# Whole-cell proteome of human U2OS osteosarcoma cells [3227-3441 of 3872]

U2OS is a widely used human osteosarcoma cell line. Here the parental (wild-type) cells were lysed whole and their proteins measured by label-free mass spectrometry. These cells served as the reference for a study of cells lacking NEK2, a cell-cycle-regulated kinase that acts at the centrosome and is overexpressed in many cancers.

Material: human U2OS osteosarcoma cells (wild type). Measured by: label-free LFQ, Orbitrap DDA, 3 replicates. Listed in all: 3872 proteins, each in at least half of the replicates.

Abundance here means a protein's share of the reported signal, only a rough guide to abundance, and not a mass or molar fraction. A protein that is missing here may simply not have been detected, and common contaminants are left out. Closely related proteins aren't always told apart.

rank	gene_name	accession	name	amount (ppm)	found_in
3227	YLPM1	P49750	YLP motif-containing protein 1	22	3/3
3228	ARID2	Q68CP9	AT-rich interactive domain-containing protein 2	22	3/3
3229	TBK1	Q9UHD2	Serine/threonine-protein kinase TBK1	22	3/3
3230	LGALS3	P17931	Galectin-3	22	3/3
3231	NUP153	P49790	Nuclear pore complex protein Nup153	22	3/3
3232	TRUB1	Q8WWH5	Pseudouridylate synthase TRUB1	22	3/3
3233	POLR1A	O95602	DNA-directed RNA polymerase I subunit RPA1	22	3/3
3234	C17orf75	Q9HAS0	Protein Njmu-R1	22	2/3
3235	HDHD2	Q9H0R4	Haloacid dehalogenase-like hydrolase domain-containing protein 2	22	3/3
3236	ARMCX3	Q9UH62	Armadillo repeat-containing X-linked protein 3	22	3/3
3237	PI4KA	P42356	Phosphatidylinositol 4-kinase alpha	22	3/3
3238	TCF12	Q99081	Transcription factor 12	22	3/3
3239	ZNF384	Q8TF68	Zinc finger protein 384	22	3/3
3240	RXRA	P19793	Retinoic acid receptor RXR-alpha	22	3/3
3241	OXSM	Q9NWU1	3-oxoacyl-[acyl-carrier-protein] synthase, mitochondrial	21	3/3
3242	NOM1	Q5C9Z4	Nucleolar MIF4G domain-containing protein 1	21	3/3
3243	SKIC3	Q6PGP7	Superkiller complex protein 3	21	3/3
3244	EIF2AK4	Q9P2K8	eIF-2-alpha kinase GCN2	21	3/3
3245	CAPN7	Q9Y6W3	Calpain-7	21	3/3
3246	CCDC134	Q9H6E4	Coiled-coil domain-containing protein 134	21	3/3
3247	NAF1	Q96HR8	H/ACA ribonucleoprotein complex non-core subunit NAF1	21	3/3
3248	MARK2	Q7KZI7	Serine/threonine-protein kinase MARK2	21	3/3
3249	DIDO1	Q9BTC0	Death-inducer obliterator 1	21	3/3
3250	VIRMA	Q69YN4	Protein virilizer homolog	21	3/3
3251	MAN2B1	O00754	Lysosomal alpha-mannosidase	21	3/3
3252	EARS2	Q5JPH6	Nondiscriminating glutamyl-tRNA synthetase EARS2, mitochondrial	21	3/3
3253	COMMD6	Q7Z4G1	COMM domain-containing protein 6	21	3/3
3254	PHKG2	P15735	Phosphorylase b kinase gamma catalytic chain, liver/testis isoform	21	3/3
3255	DHX57	Q6P158	Putative ATP-dependent RNA helicase DHX57	21	3/3
3256	SYNPO	Q8N3V7	Synaptopodin	21	3/3
3257	PALM2AKAP2	Q9Y2D5	PALM2-AKAP2 fusion protein	21	3/3
3258	BCKDK	O14874	Branched-chain alpha-ketoacid dehydrogenase kinase	21	3/3
3259	SCAF8	Q9UPN6	SR-related and CTD-associated factor 8	21	3/3
3260	AKR1C3	P42330	Aldo-keto reductase family 1 member C3	21	3/3
3261	ABI2	Q9NYB9	Abl interactor 2	21	3/3
3262	HTATSF1	O43719	17S U2 SnRNP complex component HTATSF1	21	3/3
3263	IVNS1ABP	Q9Y6Y0	Influenza virus NS1A-binding protein	21	3/3
3264	ADGRE5	P48960	Adhesion G protein-coupled receptor E5	21	3/3
3265	POGLUT3	Q7Z4H8	Protein O-glucosyltransferase 3	21	3/3
3266	UBE4A	Q14139	Ubiquitin conjugation factor E4 A	21	3/3
3267	DMAP1	Q9NPF5	DNA methyltransferase 1-associated protein 1	21	3/3
3268	EPS15L1	Q9UBC2	Epidermal growth factor receptor substrate 15-like 1	21	3/3
3269	UNC119B	A6NIH7	Protein unc-119 homolog B	21	3/3
3270	SLC12A2	P55011	Solute carrier family 12 member 2	21	3/3
3271	MPHOSPH6	Q99547	M-phase phosphoprotein 6	21	3/3
3272	ERBIN	Q96RT1	Erbin	21	3/3
3273	ZC3H7B	Q9UGR2	Zinc finger CCCH domain-containing protein 7B	21	3/3
3274	NUP43	Q8NFH3	Nucleoporin Nup43	21	3/3
3275	DOHH	Q9BU89	Deoxyhypusine hydroxylase	21	3/3
3276	RINT1	Q6NUQ1	RAD50-interacting protein 1	21	3/3
3277	GNAO1	P09471	Guanine nucleotide-binding protein G(o) subunit alpha	21	3/3
3278	SELENOF	O60613	Selenoprotein F	21	3/3
3279	ATG7	O95352	Ubiquitin-like modifier-activating enzyme ATG7	21	3/3
3280	MINPP1	Q9UNW1	Multiple inositol polyphosphate phosphatase 1	21	3/3
3281	PNPLA6	Q8IY17	Patatin-like phospholipase domain-containing protein 6	21	3/3
3282	CBL	P22681	E3 ubiquitin-protein ligase CBL	21	3/3
3283	TSPAN6	O43657	Tetraspanin-6	21	3/3
3284	VPS51	Q9UID3	Vacuolar protein sorting-associated protein 51 homolog	21	3/3
3285	HMGN3	Q15651	High mobility group nucleosome-binding domain-containing protein 3	21	3/3
3286	KIAA1143	Q96AT1	Uncharacterized protein KIAA1143	21	3/3
3287	ZNF281	Q9Y2X9	Zinc finger protein 281	21	3/3
3288	PDLIM3	Q53GG5	PDZ and LIM domain protein 3	20	3/3
3289	NECTIN2	Q92692	Nectin-2	20	3/3
3290	SETD1A	O15047	Histone-lysine N-methyltransferase SETD1A	20	3/3
3291	AIDA	Q96BJ3	Axin interactor, dorsalization-associated protein	20	3/3
3292	GNE	Q9Y223	Bifunctional UDP-N-acetylglucosamine 2-epimerase/N-acetylmannosamine kinase	20	3/3
3293	ITGA6	P23229	Integrin alpha-6	20	3/3
3294	COG6	Q9Y2V7	Conserved oligomeric Golgi complex subunit 6	20	3/3
3295	EMC4	Q5J8M3	ER membrane protein complex subunit 4	20	3/3
3296	NOB1	Q9ULX3	RNA-binding protein NOB1	20	3/3
3297	YEATS4	O95619	YEATS domain-containing protein 4	20	3/3
3298	GAMT	Q14353	Guanidinoacetate N-methyltransferase	20	3/3
3299	TIMM8B	Q9Y5J9	Mitochondrial import inner membrane translocase subunit Tim8 B	20	3/3
3300	EIF4E2	O60573	Eukaryotic translation initiation factor 4E type 2	20	3/3
3301	RRAS	P10301	Ras-related protein R-Ras	20	3/3
3302	CWC27	Q6UX04	Spliceosome-associated protein CWC27 homolog	20	2/3
3303	MVK	Q03426	Mevalonate kinase	20	3/3
3304	WFS1	O76024	Wolframin	20	3/3
3305	ALG9	Q9H6U8	Alpha-1,2-mannosyltransferase ALG9	20	3/3
3306	SAP130	Q9H0E3	Histone deacetylase complex subunit SAP130	20	3/3
3307	FAM111B	Q6SJ93	Serine protease FAM111B	20	3/3
3308	TEX264	Q9Y6I9	Testis-expressed protein 264	20	3/3
3309	LSR	Q86X29	Lipolysis-stimulated lipoprotein receptor	20	3/3
3310	MACROD1	Q9BQ69	ADP-ribose glycohydrolase MACROD1	20	3/3
3311	ARRB2	P32121	Beta-arrestin-2	20	3/3
3312	LGALSL	Q3ZCW2	Galectin-related protein	20	2/3
3313	PPOX	P50336	Protoporphyrinogen oxidase	20	3/3
3314	ZMYM3	Q14202	Zinc finger MYM-type protein 3	20	3/3
3315	SLAIN2	Q9P270	SLAIN motif-containing protein 2	20	3/3
3316	RABGGTA	Q92696	Geranylgeranyl transferase type-2 subunit alpha	20	3/3
3317	MTX1	Q13505	Metaxin-1	20	3/3
3318	SPPL2A	Q8TCT8	Signal peptide peptidase-like 2A	20	3/3
3319	SRFBP1	Q8NEF9	Serum response factor-binding protein 1	20	3/3
3320	NSMCE4A	Q9NXX6	Non-structural maintenance of chromosomes element 4 homolog A	20	3/3
3321	MCAT	Q8IVS2	Malonyl-CoA-acyl carrier protein transacylase, mitochondrial	20	3/3
3322	BPTF	Q12830	Nucleosome-remodeling factor subunit BPTF	20	3/3
3323	THOC3	Q96J01	THO complex subunit 3	20	3/3
3324	NELFA	Q9H3P2	Negative elongation factor A	20	3/3
3325	CASP7	P55210	Caspase-7	20	3/3
3326	MRPL34	Q9BQ48	Large ribosomal subunit protein bL34m	20	3/3
3327	EPS15	P42566	Epidermal growth factor receptor substrate 15	20	3/3
3328	SKA1	Q96BD8	SKA complex subunit 1	20	3/3
3329	RNASEH2B	Q5TBB1	Ribonuclease H2 subunit B	20	3/3
3330	PPP1R21	Q6ZMI0	Protein phosphatase 1 regulatory subunit 21	20	3/3
3331	MAN2A1	Q16706	Alpha-mannosidase 2	20	3/3
3332	CD320	Q9NPF0	CD320 antigen	20	3/3
3333	NSL1	Q96IY1	Kinetochore-associated protein NSL1 homolog	20	3/3
3334	APP	P05067	Amyloid-beta precursor protein	20	3/3
3335	CLCC1	Q96S66	Chloride channel CLIC-like protein 1	19	3/3
3336	TMEM263	Q8WUH6	Transmembrane protein 263	19	3/3
3337	TERF2	Q15554	Telomeric repeat-binding factor 2	19	3/3
3338	FDFT1	P37268	Squalene synthase	19	3/3
3339	SRPK2	P78362	SRSF protein kinase 2	19	3/3
3340	SPATA20	Q8TB22	Spermatogenesis-associated protein 20	19	3/3
3341	LRRC57	Q8N9N7	Leucine-rich repeat-containing protein 57	19	3/3
3342	KCTD12	Q96CX2	BTB/POZ domain-containing protein KCTD12	19	3/3
3343	DIS3L2	Q8IYB7	DIS3-like exonuclease 2	19	3/3
3344	TRAPPC5	Q8IUR0	Trafficking protein particle complex subunit 5	19	3/3
3345	GRN	P28799	Progranulin	19	3/3
3346	SMG1	Q96Q15	Serine/threonine-protein kinase SMG1	19	3/3
3347	GRK2/GRK3	P25098	Beta-adrenergic receptor kinase 1	19	3/3
3348	GLRX5	Q86SX6	Glutaredoxin-related protein 5, mitochondrial	19	3/3
3349	TOX4/TOX3	O94842	TOX high mobility group box family member 4	19	3/3
3350	KIF3B	O15066	Kinesin-like protein KIF3B	19	3/3
3351	LAMB3	Q13751	Laminin subunit beta-3	19	3/3
3352	TWSG1	Q9GZX9	Twisted gastrulation protein homolog 1	19	3/3
3353	OSBPL8	Q9BZF1	Oxysterol-binding protein-related protein 8	19	3/3
3354	CPD	O75976	Carboxypeptidase D	19	3/3
3355	ABLIM1	O14639	Actin-binding LIM protein 1	19	3/3
3356	FBXL6	Q8N531	F-box/LRR-repeat protein 6	19	3/3
3357	INPPL1	O15357	Phosphatidylinositol 3,4,5-trisphosphate 5-phosphatase 2	19	3/3
3358	KIFAP3	Q92845	Kinesin-associated protein 3	19	3/3
3359	HAGH	Q16775	Hydroxyacylglutathione hydrolase, mitochondrial	19	3/3
3360	MTA1	Q13330	Metastasis-associated protein MTA1	19	3/3
3361	IAH1	Q2TAA2	Isoamyl acetate-hydrolyzing esterase 1 homolog	19	3/3
3362	TIMELESS	Q9UNS1	Protein timeless homolog	19	3/3
3363	ERCC1	P07992	DNA excision repair protein ERCC-1	19	3/3
3364	NSMCE2	Q96MF7	E3 SUMO-protein ligase NSE2	19	3/3
3365	DLGAP4	Q9Y2H0	Disks large-associated protein 4	19	3/3
3366	DDAH2	O95865	Putative hydrolase DDAH2	19	3/3
3367	MMUT	P22033	Methylmalonyl-CoA mutase, mitochondrial	19	3/3
3368	UBFD1	O14562	Ubiquitin domain-containing protein UBFD1	19	3/3
3369	PXN	P49023	Paxillin	19	3/3
3370	HSD17B12	Q53GQ0	Very-long-chain 3-oxoacyl-CoA reductase	19	3/3
3371	FECH	P22830	Ferrochelatase, mitochondrial	19	3/3
3372	LCMT1	Q9UIC8	Leucine carboxyl methyltransferase 1	19	3/3
3373	HINT2	Q9BX68	Adenosine 5'-monophosphoramidase HINT2	19	3/3
3374	PHF3	Q92576	PHD finger protein 3	19	3/3
3375	SHTN1	A0MZ66	Shootin-1	19	3/3
3376	CCDC50	Q8IVM0	Coiled-coil domain-containing protein 50	19	3/3
3377	WASHC4	Q2M389	WASH complex subunit 4	18	3/3
3378	TMEM256	Q8N2U0	Transmembrane protein 256	18	3/3
3379	HOMER3/HOMER2/HOMER1	Q9NSC5	Homer protein homolog 3	18	3/3
3380	FUCA2	Q9BTY2	Plasma alpha-L-fucosidase	18	3/3
3381	CXADR	P78310	Coxsackievirus and adenovirus receptor	18	3/3
3382	RNF213	Q63HN8	E3 ubiquitin-protein ligase RNF213	18	3/3
3383	LIMD1	Q9UGP4	LIM domain-containing protein 1	18	3/3
3384	SNAPIN	O95295	SNARE-associated protein Snapin	18	3/3
3385	MICALL2	Q8IY33	MICAL-like protein 2	18	3/3
3386	SGTB	Q96EQ0	Small glutamine-rich tetratricopeptide repeat-containing protein beta	18	3/3
3387	LSM1	O15116	U6 snRNA-associated Sm-like protein LSm1	18	3/3
3388	MTRR	Q9UBK8	Methionine synthase reductase	18	3/3
3389	GOLGA3	Q08378	Golgin subfamily A member 3	18	3/3
3390	COG4	Q9H9E3	Conserved oligomeric Golgi complex subunit 4	18	3/3
3391	METTL17	Q9H7H0	Ribosome assembly protein METTL17, mitochondrial	18	3/3
3392	ASH2L	Q9UBL3	Set1/Ash2 histone methyltransferase complex subunit ASH2	18	3/3
3393	PITRM1	Q5JRX3	Presequence protease, mitochondrial	18	3/3
3394	NAA35	Q5VZE5	N-alpha-acetyltransferase 35, NatC auxiliary subunit	18	3/3
3395	RNPS1	Q15287	RNA-binding protein with serine-rich domain 1	18	3/3
3396	POLR2L	P62875	DNA-directed RNA polymerases I, II, and III subunit RPABC5	18	3/3
3397	PPP6R2	O75170	Serine/threonine-protein phosphatase 6 regulatory subunit 2	18	3/3
3398	NCAPG2	Q86XI2	Condensin-2 complex subunit G2	18	3/3
3399	RHOT1	Q8IXI2	Mitochondrial Rho GTPase 1	18	3/3
3400	PREPL	Q4J6C6	Prolyl endopeptidase-like	18	3/3
3401	PARP9	Q8IXQ6	Protein mono-ADP-ribosyltransferase PARP9	18	3/3
3402	AMDHD2	Q9Y303	N-acetylglucosamine-6-phosphate deacetylase	18	3/3
3403	ZC3HAV1L	Q96H79	Zinc finger CCCH-type antiviral protein 1-like	18	3/3
3404	FUCA1	P04066	Tissue alpha-L-fucosidase	18	3/3
3405	RNF214	Q8ND24	RING finger protein 214	18	3/3
3406	URB2	Q14146	Unhealthy ribosome biogenesis protein 2 homolog	18	3/3
3407	CLOCK	O15516	Circadian locomoter output cycles protein kaput	18	3/3
3408	MAP7D1	Q3KQU3	MAP7 domain-containing protein 1	18	3/3
3409	GGA3	Q9NZ52	ADP-ribosylation factor-binding protein GGA3	18	3/3
3410	MYADM	Q96S97	Myeloid-associated differentiation marker	18	3/3
3411	CHST14	Q8NCH0	Carbohydrate sulfotransferase 14	18	3/3
3412	CLASP2	O75122	CLIP-associating protein 2	18	3/3
3413	BABAM1	Q9NWV8	BRISC and BRCA1-A complex member 1	18	3/3
3414	CRIP2	P52943	Cysteine-rich protein 2	18	3/3
3415	PEX11B	O96011	Peroxisomal membrane protein 11B	18	3/3
3416	FNBP1L	Q5T0N5	Formin-binding protein 1-like	18	3/3
3417	PPFIA1	Q13136	Liprin-alpha-1	18	3/3
3418	MOCS3	O95396	Adenylyltransferase and sulfurtransferase MOCS3	18	3/3
3419	TBC1D4	O60343	TBC1 domain family member 4	18	3/3
3420	NOA1	Q8NC60	Nitric oxide-associated protein 1	18	3/3
3421	INTS1	Q8N201	Integrator complex subunit 1	18	3/3
3422	COG1	Q8WTW3	Conserved oligomeric Golgi complex subunit 1	18	3/3
3423	RPRD2	Q5VT52	Regulation of nuclear pre-mRNA domain-containing protein 2	18	3/3
3424	PC	P11498	Pyruvate carboxylase, mitochondrial	18	3/3
3425	CDKAL1	Q5VV42	Threonylcarbamoyladenosine tRNA methylthiotransferase	18	3/3
3426	OSTF1	Q92882	Osteoclast-stimulating factor 1	18	3/3
3427	MPG	P29372	DNA-3-methyladenine glycosylase	18	3/3
3428	MRPS11	P82912	Small ribosomal subunit protein uS11m	18	3/3
3429	LONP2	Q86WA8	Lon protease homolog 2, peroxisomal	18	3/3
3430	TRIM26	Q12899	Tripartite motif-containing protein 26	18	3/3
3431	MPP7	Q5T2T1	MAGUK p55 subfamily member 7	18	3/3
3432	CCZ1/CCZ1B	P86791	Vacuolar fusion protein CCZ1 homolog	18	3/3
3433	LYRM7	Q5U5X0	Complex III assembly factor LYRM7	17	3/3
3434	POLE	Q07864	DNA polymerase epsilon catalytic subunit A	17	3/3
3435	PDPK2P/PDPK1	Q6A1A2	Putative 3-phosphoinositide-dependent protein kinase 2	17	3/3
3436	PIN4	Q9Y237	Peptidyl-prolyl cis-trans isomerase NIMA-interacting 4	17	3/3
3437	GGA2	Q9UJY4	ADP-ribosylation factor-binding protein GGA2	17	3/3
3438	RAB12	Q6IQ22	Ras-related protein Rab-12	17	3/3
3439	TRMT61A	Q96FX7	tRNA (adenine(58)-N(1))-methyltransferase catalytic subunit TRMT61A	17	3/3
3440	LTV1	Q96GA3	Protein LTV1 homolog	17	3/3
3441	PDP1	Q9P0J1	[Pyruvate dehydrogenase [acetyl-transferring]]-phosphatase 1, mitochondrial	17	3/3